**I1MZ22 (Phosphoinositide phospholipase C), Glycine max**

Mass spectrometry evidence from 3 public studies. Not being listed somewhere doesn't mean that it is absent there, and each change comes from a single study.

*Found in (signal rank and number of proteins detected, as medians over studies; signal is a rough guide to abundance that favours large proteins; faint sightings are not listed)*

leaf; rank 2200 of 7200 (1 study)
seed; rank 2000 of 3500 (1 study)
alternative protein food; rank 2400 of 4300 (1 study)